RING-type E3 ubiquitin transferase (H0Y626) in Homo sapiens

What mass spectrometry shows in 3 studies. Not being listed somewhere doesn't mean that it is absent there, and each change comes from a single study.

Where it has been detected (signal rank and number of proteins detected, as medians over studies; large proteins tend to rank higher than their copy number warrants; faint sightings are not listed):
HGEK-16 gingival keratinocytes [no. 2000 of 3100 (1 study)]
HGEK-16 gingival keratinocytes (Homo sapiens with Aggregatibacter aphrophilus) [no. 2100 of 3300 (1 study)]
HGEK-16 gingival keratinocytes (Homo sapiens with Aggregatibacter actinomycetemcomitans) [no. 2100 of 3300 (1 study)]
HGEK-16 gingival keratinocytes (Homo sapiens with Aggregatibacter aphrophilus with Aggregatibacter actinomycetemcomitans) [no. 2200 of 3300 (1 study)]
monocyte-derived mature dendritic cells (Homo sapiens with Human alphaherpesvirus 1) [no. 2400 of 3900 (1 study)]
monocyte-derived mature dendritic cells [no. 2400 of 3800 (1 study)]

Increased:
human K029A melanoma cells; pitavastatin (24 h) vs DMSO, in BRAF-inhibitor resistant cells: 1.4-fold (n=3)
human K029A melanoma cells; chronic BRAF-inhibitor resistant vs parental, both DMSO-treated: 9.7-fold (n=3)